== Rattus norvegicus Dnajb3 – DnaJ heat shock protein family (Hsp40) member B3 ==

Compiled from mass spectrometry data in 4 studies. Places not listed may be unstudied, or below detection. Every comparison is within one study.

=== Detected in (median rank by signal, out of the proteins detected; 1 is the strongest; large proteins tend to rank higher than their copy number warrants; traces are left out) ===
testis	no. 1300 of 4400 (2 studies)
spermatids	no. 1900 of 4200 (1 study)
spermatocytes	no. 2400 of 4300 (1 study)

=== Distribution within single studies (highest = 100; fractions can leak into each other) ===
testis 100

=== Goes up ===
7-day myotubes vs undifferentiated myoblasts, in membrane-enriched fraction of rat L6 myoblast cell line differentiated into myotubes: 1.3x (n=3)